## Mus musculus Spon1, Spondin-1 [Q8VCC9]

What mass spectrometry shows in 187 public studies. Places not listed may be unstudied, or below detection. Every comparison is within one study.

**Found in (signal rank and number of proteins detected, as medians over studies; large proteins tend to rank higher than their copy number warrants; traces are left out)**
- hippocampal CA pyramidal cell layer | rank 280 of 3800 (1 study)
- cerebrospinal fluid | rank 260 of 1500 (6 studies, 160 to 380)
- blood myeloid cells | rank 830 of 6000 (1 study)
- tendon | rank 560 of 2300 (1 study)
- spinal cord neural stem cells | rank 970 of 5400 (1 study)
- superior mesenteric artery | rank 680 of 2400 (1 study)
- amniotic fluid | rank 340 of 530 (1 study)
- cornea | rank 530 of 1100 (1 study)
- lung | rank 1200 of 5700 (19 studies, middle half 880 to 2000)
- dentate gyrus granule cell layer | rank 990 of 3700 (1 study)
- ascites | rank 630 of 1500 (2 studies, 410 to 860)
- bronchoalveolar lavage fluid | rank 780 of 1900 (2 studies, 420 to 1100)
- thoracic aorta | rank 1600 of 7900 (1 study)
- paw skin | rank 1600 of 6900 (2 studies, 1100 to 2100)
- cardiac outflow tract | rank 1500 of 6200 (1 study)
- kidney (Mus musculus with Mouse kidney parvovirus) | rank 880 of 2100 (1 study)
- pancreatic ductal adenocarcinoma xenograft (Homo sapiens with Mus musculus) | rank 1000 of 2800 (1 study)
- nucleus pulposus | rank 1500 of 4300 (1 study)
- embryo head | rank 2000 of 7400 (1 study)
- thalamus | rank 2300 of 8800 (1 study)
- blood plasma | rank 1000 of 1700 (2 studies, 660 to 1400)
- frontal cortex | rank 1800 of 5400 (2 studies, 870 to 2700)
- cortex | rank 2000 of 6700 (1 study)
- aorta | rank 1700 of 4400 (3 studies, 1500 to 2000)
- mammary xenograft tumor (Homo sapiens with Mus musculus) | rank 2600 of 8100 (1 study)
- midbrain | rank 2100 of 5100 (1 study)
- olfactory bulb | rank 2200 of 5200 (2 studies, 2100 to 2300)
- lung tumor | rank 2300 of 5500 (1 study)
- striatum | rank 2500 of 6100 (6 studies, 2000 to 4400)
- aortic root | rank 1600 of 2400 (1 study)
- cerebral cortex | rank 2700 of 6800 (7 studies, 1800 to 4100)
- cortical neurons | rank 3100 of 7700 (2 studies, 2800 to 3300)
- retina | rank 2700 of 6100 (5 studies, 1900 to 4100)
- cerebellum | rank 2800 of 6000 (4 studies, 1900 to 3900)
- prefrontal cortex | rank 2700 of 5600 (4 studies, 2200 to 2800)
- hypothalamus | rank 3000 of 6700 (4 studies, 2100 to 3600)
- nucleus accumbens | rank 2700 of 5400 (1 study)
- colon | rank 3200 of 7500 (5 studies, 1500 to 5800)
- hippocampus | rank 2800 of 5700 (20 studies, middle half 2500 to 3100)
- epididymal white adipose tissue | rank 2900 of 5900 (2 studies, 2800 to 3000)
- left atrium | rank 2800 of 5300 (2 studies, 2400 to 3100)
- spinal cord stem cell cultures | rank 2700 of 4900 (1 study)
- right atrium | rank 2900 of 5500 (2 studies, 2300 to 3400)
- brain | rank 3000 of 6000 (27 studies, middle half 2700 to 3600)
- dorsal root ganglion | rank 3700 of 8800 (2 studies, 2100 to 5200)
- heart | rank 2900 of 4900 (8 studies, middle half 2600 to 3200)
- subcutaneous white adipose tissue | rank 3500 of 6900 (2 studies, 3300 to 3600)
- heart left ventricle | rank 3000 of 5100 (1 study)
- skin | rank 3100 of 5500 (2 studies, 1300 to 4900)
- neural retina | rank 3400 of 6200 (2 studies, 3300 to 3400)
- testis | rank 3600 of 6800 (2 studies, 3100 to 4100)
- gonadal adipose tissue | rank 3700 of 6400 (1 study)
- corpus callosum | rank 3300 of 5100 (2 studies, 2900 to 3700)
- primary neurons | rank 4400 of 9200 (1 study)
- left ventricle | rank 3400 of 5100 (2 studies, 3200 to 3500)
- Hoxb8 progenitor cells | rank 3300 of 4800 (1 study)
- stomach | rank 4400 of 7700 (3 studies, 4200 to 5400)
- ovary | rank 4400 of 7900 (1 study)
- kidney | rank 3900 of 6000 (13 studies, middle half 2900 to 4100)
- jejunum | rank 4500 of 7600 (2 studies, 3300 to 5600)
- subcutaneous adipose tissue | rank 4300 of 6200 (2 studies, 2500 to 6100)
- adipose tissue | rank 4400 of 6500 (1 study)
- liver | rank 5200 of 8100 (2 studies, 3400 to 6900)
- hippocampal neurons | rank 5200 of 8000 (1 study)
- sciatic nerve | rank 4900 of 7000 (3 studies, 4400 to 5000)
- glomeruli | rank 6000 of 9700 (1 study)

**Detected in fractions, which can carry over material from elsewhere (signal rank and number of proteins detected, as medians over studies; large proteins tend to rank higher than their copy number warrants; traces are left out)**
- reprogrammed hepatocytes, culture medium | rank 170 of 1700 (1 study)
- cortical cultures, culture medium | rank 310 of 2500 (1 study)
- early differentiated embryonic stem cells, chromatin | rank 510 of 4200 (1 study)
- lung, nuclear extract | rank 1200 of 7400 (1 study)
- dermal microvascular endothelial cells, extracellular vesicles | rank 920 of 3300 (1 study)

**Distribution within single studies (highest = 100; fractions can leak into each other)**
- brain 100, kidney 52, liver 33
- lung 100, heart 25, brain 19, gonadal adipose tissue 18, down to large intestine 11
- paw skin 100, dorsal spinal cord 37, sciatic nerve 28, dorsal root ganglion 23

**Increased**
- day 15 vs day 13 — amniotic fluid of mouse fetuses — 2.3x (n=3)
- day 17 vs day 11 — amniotic fluid of mouse fetuses — 2.5x (n=3)
- 5 days after Trypanosoma brucei brucei infection vs before infection, in haptoglobin-knockout mice — blood plasma of haptoglobin-knockout mice — 2.8x (n=4)
- microgravity vs artificial 1 g, both during spaceflight — femoral diaphysis of C57BL/6J mice flown on the International Space Station — 2.3x (n=5)
- Rbm20 R636Q knock-in vs wild type — NP-40 soluble fraction of left ventricles of 14-17 week old mice — 1.3x (n=6)
- unilateral ureteral obstruction vs sham operation — kidney of adult mice — quantified only in UUO (n=5)
- sepsis-associated acute kidney injury vs sepsis without kidney injury, both 24 h after LPS — kidney of adult male C57BL/6 mice — 1.9x (n=6)
- methionine-deprived diet vs control diet, both after ischemia-reperfusion injury — kidney of male mice — 1.7x (n=3)
- Pkd1nl/nl vs wild type — extracted fraction of kidneys from mice — quantified only in Pkd1 nl/nl (n=4)
- liver-specific Uox knockout vs control — kidney of mice with hepatocyte-specific Uox deletion and control mice — 3.2x (n=6)
- postnatal day 1 vs embryonic day 15.5, wild type — whole lenses of postnatal day 1 C57BL/6J mice vs whole lenses of embryonic day 15.5 C57BL/6J mice — 1.3x (n=3)
- hepatocyte Tsc1 knockout with RagA GTP vs wild type — livers of adult female mice after 24 h fasting — 1.7x (n=4)
- 14-week-old vs 4-week-old females — sciatic nerve of C57BL/6J mice — 1.9x (n=3)
- NHWD870 (4 mg/kg, 3 weeks) vs untreated — testis of six-week-old male C57 mice — 1.4x (n=3)
- proximal tubule megalin deletion vs Cre-negative control, before cardiac arrest and CPR — 24 h urine collections from adult LRP2(fl/fl);apoE-Cre mice — 190x (n=2)

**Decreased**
- 4 weeks vs 1 week of age — brain of C57BL/6J mice — 1.6x (n=9)
- germline Ucp1 knockout vs wild type — brown adipose tissue of adult mice — 1.5x (n=8)
- wild-type C. rodentium-attached cells (6 dpi) vs uninfected — EpCAM+ colonic epithelial cells sorted from distal colon of C57BL/6 mice — 1.5x (n=3)
- wild-type Citrobacter rodentium infection vs uninfected — intestinal epithelial cells isolated from the colon of mice — 1.8x (n=2)
- Coxiella burnetii infection vs uninfected — extracellular vesicles from J774 mouse macrophage cultures — 1.6x
- 14-week-old vs 4-week-old females — paw skin (dermis and epidermis) of C57BL/6J mice — 1.8x (n=4)
- cold (5 °C) vs thermoneutral (30 °C), 3 weeks — subcutaneous white adipose tissue of male C57BL/6J mice — 1.7x (n=5)

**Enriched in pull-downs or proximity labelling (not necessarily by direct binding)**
- poly-dG pull-down vs poly-dA pull-down — biotin-poly-dG (15-mer) pull-downs from brain lysate of 16-week-old C57BL/6J mice vs biotin-poly-dA (15-mer) pull-downs from brain lysate of 16-week-old C57BL/6J mice — 7.8x (n=2)
- light irradiation (100 mA) vs no light — biotin-labeled proteins enriched from mouse cerebellum after in vivo photo-proximity labeling with GRID2 nanobody Nb381-DBF and labeling reagent 2 — quantified only in light 100 mA (n=2)
- light irradiation (100 mA) vs no light — biotin-labeled proteins enriched from mouse cerebellum after in vivo photo-proximity labeling with GRID2 nanobody Nb381-DBF and labeling reagent 3 (Hyd-PEG4-dBt) — 3.5x (n=2)
- light irradiation (50 mA) vs no light — biotin-labeled proteins enriched from mouse cerebellum after in vivo photo-proximity labeling with GRID2 nanobody Nb381-DBF and labeling reagent 3 (Hyd-PEG4-dBt) — 2.8x (n=2)

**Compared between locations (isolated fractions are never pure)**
- isolated brain endothelial cells vs full brain tissue — Mus musculus — 4.9x lower (n=4)
- dorsal spinal cord vs dorsal root ganglia — Mus musculus — 1.5x higher (n=6)
- kidney vs brain — Mus musculus — 2x lower (n=2)
- kidney vs liver, ZT4 — Mus musculus nuclear extract — quantified only in Kidney ZT4 (n=3)
- left atrium vs left ventricle — heart tissue of mice — 1.8x higher (n=3)
- liver vs brain — Mus musculus — 3.1x lower (n=2)
- lung vs liver, ZT7 — Mus musculus nuclear extract — quantified only in Lung ZT7 (n=3)
- lung vs liver, ZT10 — Mus musculus nuclear extract — quantified only in Lung ZT10 (n=3)